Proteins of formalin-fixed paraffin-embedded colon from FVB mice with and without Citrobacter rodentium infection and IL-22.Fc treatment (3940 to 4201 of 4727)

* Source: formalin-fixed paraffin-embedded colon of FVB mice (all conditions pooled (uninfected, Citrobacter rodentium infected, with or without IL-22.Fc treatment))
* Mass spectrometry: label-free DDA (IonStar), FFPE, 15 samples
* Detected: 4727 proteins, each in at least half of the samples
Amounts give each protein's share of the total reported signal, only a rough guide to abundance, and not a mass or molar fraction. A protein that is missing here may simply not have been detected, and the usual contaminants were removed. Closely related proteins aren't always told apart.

* Dnajb5 DnaJ homolog subfamily B member 5 [5.2 ppm]
* Mmab Corrinoid adenosyltransferase MMAB [5.1 ppm]
* Arhgap12 Rho GTPase-activating protein 12 [5.1 ppm]
* Rel Proto-oncogene c-Rel [5.1 ppm]
* Eipr1 EARP and GARP complex-interacting protein 1 [5.1 ppm]
* Ppp3cc Serine/threonine-protein phosphatase 2B catalytic subunit gamma isoform [5.1 ppm]
* Clic6 Chloride intracellular channel protein 6 [5.1 ppm]
* Pml Protein PML [5.1 ppm]
* Serpina3f Serine protease inhibitor A3F [5.1 ppm]
* Wdr74 WD repeat-containing protein 74 [5.1 ppm]
* Coq6 Ubiquinone biosynthesis monooxygenase COQ6, mitochondrial [5.1 ppm]
* Irgq Immunity-related GTPase family Q protein [5.1 ppm]
* Ank1 Ankyrin-1 [5.1 ppm]
* Imp4 U3 small nucleolar ribonucleoprotein protein IMP4 [5.1 ppm]
* Dtna Dystrobrevin alpha [5 ppm]
* Naprt Nicotinate phosphoribosyltransferase [5 ppm]
* Setd3 Actin-histidine N-methyltransferase [5 ppm]
* Exosc1 Exosome complex component CSL4 [5 ppm]
* Stag1 Cohesin subunit SA-1 [5 ppm]
* Nol11 Nucleolar protein 11 [5 ppm]
* Nrp2 Neuropilin-2 [5 ppm]
* Pick1 PRKCA-binding protein [5 ppm]
* Reep4 Receptor expression-enhancing protein 4 [5 ppm]
* Zc3h11a Zinc finger CCCH domain-containing protein 11A [5 ppm]
* Sirt2 NAD-dependent protein deacetylase sirtuin-2 [5 ppm]
* Dera Deoxyribose-phosphate aldolase [5 ppm]
* Tfam Transcription factor A, mitochondrial [5 ppm]
* Lsm7 U6 snRNA-associated Sm-like protein LSm7 [5 ppm]
* Sh3bgrl3 SH3 domain-binding glutamic acid-rich-like protein 3 [5 ppm]
* Gca Grancalcin [5 ppm]
* Smyd3 Histone-lysine N-methyltransferase SMYD3 [5 ppm]
* Grn Progranulin [5 ppm]
* Ctdp1 RNA polymerase II subunit A C-terminal domain phosphatase [5 ppm]
* Sp1 Transcription factor Sp1 [5 ppm]
* Actr10 Actin-related protein 10 [5 ppm]
* Rcn1 Reticulocalbin-1 [4.9 ppm]
* Jmjd6 Bifunctional arginine demethylase and lysyl-hydroxylase JMJD6 [4.9 ppm]
* Gga1 ADP-ribosylation factor-binding protein GGA1 [4.9 ppm]
* Ncdn Neurochondrin [4.9 ppm]
* Lrrc1 Leucine-rich repeat-containing protein 1 [4.9 ppm]
* Defa7 Alpha-defensin 7 [4.9 ppm]
* Mrc2 C-type mannose receptor 2 [4.9 ppm]
* Ints10 Integrator complex subunit 10 [4.9 ppm]
* Cirbp Cold-inducible RNA-binding protein [4.9 ppm]
* Mgat5 Alpha-1,6-mannosylglycoprotein 6-beta-N-acetylglucosaminyltransferase A [4.9 ppm]
* Tbc1d4 TBC1 domain family member 4 [4.9 ppm]
* Pold2 DNA polymerase delta subunit 2 [4.9 ppm]
* Rpl22l1 Ribosomal protein eL22-like 1 [4.9 ppm]
* Mrtfb Myocardin-related transcription factor B [4.9 ppm]
* Zfr Zinc finger RNA-binding protein [4.9 ppm]
* Nelfcd Negative elongation factor D [4.9 ppm]
* Tpsab1 Tryptase [4.9 ppm]
* Fam50b Protein FAM50B [4.9 ppm]
* Rcor3 REST corepressor 3 [4.9 ppm]
* Pank3 Pantothenate kinase 3 [4.8 ppm]
* Fam98a Protein FAM98A [4.8 ppm]
* Fgl2 Fibroleukin [4.8 ppm]
* Smap2 Stromal membrane-associated protein 2 [4.8 ppm]
* Efnb2 Ephrin-B2 [4.8 ppm]
* Rwdd4 RWD domain-containing protein 4 [4.8 ppm]
* Sbno1 Protein strawberry notch homolog 1 [4.8 ppm]
* Vps72 Vacuolar protein sorting-associated protein 72 homolog [4.8 ppm]
* Mtmr6 Phosphatidylinositol-3,5-bisphosphate 3-phosphatase MTMR6 [4.8 ppm]
* Chm Rab proteins geranylgeranyltransferase component A 1 [4.8 ppm]
* Rhot1 Mitochondrial Rho GTPase 1 [4.8 ppm]
* Pnliprp1 Inactive pancreatic lipase-related protein 1 [4.8 ppm]
* Atp6ap2 Renin receptor [4.8 ppm]
* Mrpl33 Large ribosomal subunit protein bL33m [4.8 ppm]
* Igkv6-17 Immunoglobulin kappa chain variable 6-17 [4.8 ppm]
* Ctps2 CTP synthase 2 [4.8 ppm]
* Ntmt1 N-terminal Xaa-Pro-Lys N-methyltransferase 1 [4.8 ppm]
* Dab2ip Disabled homolog 2-interacting protein [4.8 ppm]
* Qsox1 Sulfhydryl oxidase 1 [4.8 ppm]
* Cdh13 Cadherin-13 [4.8 ppm]
* Insl5 Insulin-like peptide INSL5 [4.7 ppm]
* Sp110 Sp110 nuclear body protein [4.7 ppm]
* Smarcad1 SWI/SNF-related matrix-associated actin-dependent regulator of chromatin subfamily A containing DEAD/H box 1 [4.7 ppm]
* Sil1 Nucleotide exchange factor SIL1 [4.7 ppm]
* Pafah2 Platelet-activating factor acetylhydrolase 2, cytoplasmic [4.7 ppm]
* E2f7 Transcription factor E2F7 [4.7 ppm]
* Syn1 Synapsin-1 [4.7 ppm]
* Wdr70 WD repeat-containing protein 70 [4.7 ppm]
* Ppip5k1 Inositol hexakisphosphate and diphosphoinositol-pentakisphosphate kinase 1 [4.7 ppm]
* Dlg4 Disks large homolog 4 [4.7 ppm]
* Ptpmt1 Phosphatidylglycerophosphatase and protein-tyrosine phosphatase 1 [4.7 ppm]
* Pwp1 Periodic tryptophan protein 1 homolog [4.7 ppm]
* Rtf1 RNA polymerase-associated protein RTF1 homolog [4.7 ppm]
* Erlin1 Erlin-1 [4.7 ppm]
* Emc8 ER membrane protein complex subunit 8 [4.7 ppm]
* Mtr Methionine synthase [4.7 ppm]
* Clec3b Tetranectin [4.7 ppm]
* Anp32e Acidic leucine-rich nuclear phosphoprotein 32 family member E [4.7 ppm]
* Aurkb Aurora kinase B [4.7 ppm]
* Zc2hc1a Zinc finger C2HC domain-containing protein 1A [4.7 ppm]
* Parl Presenilin-associated rhomboid-like protein, mitochondrial [4.7 ppm]
* Dst Dystonin [4.7 ppm]
* Alpl Alkaline phosphatase, tissue-nonspecific isozyme [4.7 ppm]
* Tmem106b Transmembrane protein 106B [4.6 ppm]
* Ipo11 Importin-11 [4.6 ppm]
* Wdhd1 WD repeat and HMG-box DNA-binding protein 1 [4.6 ppm]
* Tomm40 Mitochondrial import receptor subunit TOM40 homolog [4.6 ppm]
* Fam136a Protein FAM136A [4.6 ppm]
* Sigirr Single Ig IL-1-related receptor [4.6 ppm]
* Ap3b2 AP-3 complex subunit beta-2 [4.6 ppm]
* Tmsb10 Thymosin beta-10 [4.6 ppm]
* Sncg Gamma-synuclein [4.6 ppm]
* Ifit1 Antiviral innate immune response effector IFIT1 [4.6 ppm]
* Nmd3 60S ribosomal export protein NMD3 [4.6 ppm]
* Ubr7 Putative E3 ubiquitin-protein ligase UBR7 [4.6 ppm]
* Fam91a1 Protein FAM91A1 [4.6 ppm]
* Ccdc86 Coiled-coil domain-containing protein 86 [4.6 ppm]
* Lig3 DNA ligase 3 [4.6 ppm]
* Pik3r1 Phosphatidylinositol 3-kinase regulatory subunit alpha [4.6 ppm]
* Coq3 Ubiquinone biosynthesis O-methyltransferase, mitochondrial [4.6 ppm]
* Ago4 Protein argonaute-4 [4.6 ppm]
* Syn2 Synapsin-2 [4.5 ppm]
* Poglut1 Protein O-glucosyltransferase 1 [4.5 ppm]
* FRRS1 Ferric-chelate reductase 1 [4.5 ppm]
* Paf1 RNA polymerase II-associated factor 1 homolog [4.5 ppm]
* Coq7 NADPH-dependent 3-demethoxyubiquinone 3-hydroxylase, mitochondrial [4.5 ppm]
* C1qc Complement C1q subcomponent subunit C [4.5 ppm]
* Grem1 Gremlin-1 [4.5 ppm]
* Nelfa Negative elongation factor A [4.5 ppm]
* Tapbpl Tapasin-related protein [4.5 ppm]
* Hdac3 Histone deacetylase 3 [4.5 ppm]
* Tmem59 Transmembrane protein 59 [4.5 ppm]
* Ranbp10 Ran-binding protein 10 [4.5 ppm]
* Jak1 Tyrosine-protein kinase JAK1 [4.5 ppm]
* Comtd1 Catechol O-methyltransferase domain-containing protein 1 [4.5 ppm]
* Auh Methylglutaconyl-CoA hydratase, mitochondrial [4.5 ppm]
* Blnk B-cell linker protein [4.4 ppm]
* Nadk NAD kinase [4.4 ppm]
* Tubg1 Tubulin gamma-1 chain [4.4 ppm]
* Tpsb2 Tryptase beta-2 [4.4 ppm]
* Casz1 Zinc finger protein castor homolog 1 [4.4 ppm]
* Naa16 N-alpha-acetyltransferase 16, NatA auxiliary subunit [4.4 ppm]
* Dhrs11 Dehydrogenase/reductase SDR family member 11 [4.4 ppm]
* Elovl7 Very long chain fatty acid elongase 7 [4.4 ppm]
* Dnajc1 DnaJ homolog subfamily C member 1 [4.4 ppm]
* Sccpdh Saccharopine dehydrogenase-like oxidoreductase [4.4 ppm]
* Isg15 Ubiquitin-like protein ISG15 [4.4 ppm]
* Elp4 Elongator complex protein 4 [4.4 ppm]
* Tex30 Testis-expressed protein 30 [4.4 ppm]
* Pfkfb2 6-phosphofructo-2-kinase/fructose-2,6-bisphosphatase 2 [4.4 ppm]
* Lyz2 Lysozyme C-2 [4.4 ppm]
* Isoc2a Isochorismatase domain-containing protein 2A [4.4 ppm]
* Hspa13 Heat shock 70 kDa protein 13 [4.4 ppm]
* Helz2 3'-5' exoribonuclease HELZ2 [4.3 ppm]
* Lsg1 Large subunit GTPase 1 homolog [4.3 ppm]
* Rabgap1l Rab GTPase-activating protein 1-like [4.3 ppm]
* Nsa2 Ribosome biogenesis protein NSA2 homolog [4.3 ppm]
* Mst1r Macrophage-stimulating protein receptor [4.3 ppm]
* Wdr45b WD repeat domain phosphoinositide-interacting protein 3 [4.3 ppm]
* Rbpj Recombining binding protein suppressor of hairless [4.3 ppm]
* Dhrs13 Dehydrogenase/reductase SDR family member 13 [4.3 ppm]
* Bcl2l1 Bcl-2-like protein 1 [4.3 ppm]
* Stum Protein stum homolog [4.3 ppm]
* Tifa TRAF-interacting protein with FHA domain-containing protein A [4.3 ppm]
* Gja1 Gap junction alpha-1 protein [4.3 ppm]
* Chchd6 MICOS complex subunit Mic25 [4.3 ppm]
* Mcat Malonyl-CoA-acyl carrier protein transacylase, mitochondrial [4.3 ppm]
* Clip1 CAP-Gly domain-containing linker protein 1 [4.3 ppm]
* Ahctf1 Protein ELYS [4.3 ppm]
* Naa35 N-alpha-acetyltransferase 35, NatC auxiliary subunit [4.3 ppm]
* Ascc2 Activating signal cointegrator 1 complex subunit 2 [4.3 ppm]
* Naa20 N-alpha-acetyltransferase 20 [4.3 ppm]
* Inhca Inhibitor of carbonic anhydrase [4.3 ppm]
* B4galnt1 Beta-1,4 N-acetylgalactosaminyltransferase 1 [4.3 ppm]
* Trim33 E3 ubiquitin-protein ligase TRIM33 [4.3 ppm]
* Rbck1 RanBP-type and C3HC4-type zinc finger-containing protein 1 [4.3 ppm]
* Slc44a4 Choline transporter-like protein 4 [4.3 ppm]
* Mrpl49 Large ribosomal subunit protein mL49 [4.3 ppm]
* Gripap1 GRIP1-associated protein 1 [4.3 ppm]
* Rpa2 Replication protein A 32 kDa subunit [4.3 ppm]
* Cdkn2aip CDKN2A-interacting protein [4.3 ppm]
* Sbno2 Protein strawberry notch homolog 2 [4.2 ppm]
* Mttp Microsomal triglyceride transfer protein large subunit [4.2 ppm]
* Abcg2 Broad substrate specificity ATP-binding cassette transporter ABCG2 [4.2 ppm]
* Hdhd5 Haloacid dehalogenase-like hydrolase domain-containing 5 [4.2 ppm]
* Serpina3c Serine protease inhibitor A3C [4.2 ppm]
* Nck1 SH2/SH3 adapter protein Nck1 [4.2 ppm]
* Ttc4 Tetratricopeptide repeat protein 4 [4.2 ppm]
* Alkbh5 RNA demethylase ALKBH5 [4.2 ppm]
* Glmp Glycosylated lysosomal membrane protein [4.2 ppm]
* Cdk4 Cyclin-dependent kinase 4 [4.2 ppm]
* Rpf2 Ribosome production factor 2 homolog [4.2 ppm]
* Mgat4c Alpha-1,3-mannosyl-glycoprotein 4-beta-N-acetylglucosaminyltransferase C [4.2 ppm]
* Mad2l1 Mitotic spindle assembly checkpoint protein MAD2A [4.2 ppm]
* Cdc123 Translation initiation factor eIF2 assembly protein [4.2 ppm]
* Nos1 Nitric oxide synthase 1 [4.2 ppm]
* Specc1 Cytospin-B [4.2 ppm]
* Gcnt3 Beta-1,3-galactosyl-O-glycosyl-glycoprotein beta-1,6-N-acetylglucosaminyltransferase 3 [4.2 ppm]
* Myo7a Unconventional myosin-VIIa [4.2 ppm]
* Arg1 Arginase-1 [4.2 ppm]
* Tns4 Tensin-4 [4.2 ppm]
* Gstm6 Glutathione S-transferase Mu 6 [4.2 ppm]
* Pet117 Protein PET117 homolog, mitochondrial [4.2 ppm]
* Ahsa2 Activator of 90 kDa heat shock protein ATPase homolog 2 [4.2 ppm]
* Mettl13 eEF1A lysine and N-terminal methyltransferase [4.2 ppm]
* Agpat2 1-acyl-sn-glycerol-3-phosphate acyltransferase beta [4.2 ppm]
* Pank1 Pantothenate kinase 1 [4.2 ppm]
* Nufip2 FMR1-interacting protein NUFIP2 [4.1 ppm]
* Igfbp7 Insulin-like growth factor-binding protein 7 [4.1 ppm]
* Kntc1 Kinetochore-associated protein 1 [4.1 ppm]
* Wars2 Tryptophan--tRNA ligase, mitochondrial [4.1 ppm]
* Ppp1r18 Phostensin [4.1 ppm]
* Wapl Wings apart-like protein homolog [4.1 ppm]
* Rell1 RELT-like protein 1 [4.1 ppm]
* Ndufab1 Acyl carrier protein, mitochondrial [4.1 ppm]
* Nelfe Negative elongation factor E [4.1 ppm]
* Adar Double-stranded RNA-specific adenosine deaminase [4.1 ppm]
* Trafd1 TRAF-type zinc finger domain-containing protein 1 [4.1 ppm]
* Soat1 Sterol O-acyltransferase 1 [4.1 ppm]
* Htatip2 Protein HTATIP2 [4.1 ppm]
* Thap11 THAP domain-containing protein 11 [4.1 ppm]
* Dip2b Disco-interacting protein 2 homolog B [4.1 ppm]
* Oasl2 2'-5'-oligoadenylate synthase-like protein 2 [4 ppm]
* Cfap20 Cilia- and flagella-associated protein 20 [4 ppm]
* Setd7 Histone-lysine N-methyltransferase SETD7 [4 ppm]
* Sdsl Serine dehydratase-like [4 ppm]
* Casc3 Protein CASC3 [4 ppm]
* Siglec1 Sialoadhesin [4 ppm]
* Atp6ap1 V-type proton ATPase subunit S1 [4 ppm]
* Micall2 MICAL-like protein 2 [4 ppm]
* Ptpn18 Tyrosine-protein phosphatase non-receptor type 18 [4 ppm]
* Hmgn2 Non-histone chromosomal protein HMG-17 [4 ppm]
* Nanp N-acylneuraminate-9-phosphatase [4 ppm]
* Lemd3 Inner nuclear membrane protein Man1 [4 ppm]
* Scaf1 Splicing factor, arginine/serine-rich 19 [4 ppm]
* Myo5a Unconventional myosin-Va [4 ppm]
* Znf638 Zinc finger protein 638 [4 ppm]
* Tbc1d8b TBC1 domain family member 8B [4 ppm]
* Sik3 Serine/threonine-protein kinase SIK3 [4 ppm]
* Ptprd Receptor-type tyrosine-protein phosphatase delta [4 ppm]
* Igfbp5 Insulin-like growth factor-binding protein 5 [3.9 ppm]
* Rrp8 Ribosomal RNA-processing protein 8 [3.9 ppm]
* Tmem186 Transmembrane protein 186 [3.9 ppm]
* Pyroxd2 Pyridine nucleotide-disulfide oxidoreductase domain-containing protein 2 [3.9 ppm]
* Myoz1 Myozenin-1 [3.9 ppm]
* Pcif1 mRNA (2'-O-methyladenosine-N(6)-)-methyltransferase [3.9 ppm]
* Rbp4 Retinol-binding protein 4 [3.9 ppm]
* Mrps33 Small ribosomal subunit protein mS33 [3.9 ppm]
* Ptk2b Protein-tyrosine kinase 2-beta [3.9 ppm]
* Insr Insulin receptor [3.9 ppm]
* Lpgat1 Acyl-CoA:lysophosphatidylglycerol acyltransferase 1 [3.9 ppm]
* Atpaf2 ATP synthase mitochondrial F1 complex assembly factor 2 [3.9 ppm]
* Nubp2 Cytosolic Fe-S cluster assembly factor NUBP2 [3.9 ppm]
* Ca4 Carbonic anhydrase 4 [3.9 ppm]
* Rad23a UV excision repair protein RAD23 homolog A [3.9 ppm]
* Znf598 E3 ubiquitin-protein ligase ZNF598 [3.9 ppm]
* Imp3 U3 small nucleolar ribonucleoprotein protein IMP3 [3.9 ppm]
* Uba3 NEDD8-activating enzyme E1 catalytic subunit [3.9 ppm]
* Hddc2 5'-deoxynucleotidase HDDC2 [3.9 ppm]
* Sgpp1 Sphingosine-1-phosphate phosphatase 1 [3.9 ppm]
* Tmx1 Thioredoxin-related transmembrane protein 1 [3.9 ppm]
* Card19 Caspase recruitment domain-containing protein 19 [3.9 ppm]
* Ncapg2 Condensin-2 complex subunit G2 [3.8 ppm]
* Sf3b6 Splicing factor 3B subunit 6 [3.8 ppm]
* Mtm1 Myotubularin [3.8 ppm]
* Cux1 Protein CASP [3.8 ppm]
* Ube2v1 Ubiquitin-conjugating enzyme E2 variant 1 [3.8 ppm]
* Stoml2 Stomatin-like protein 2, mitochondrial [3.8 ppm]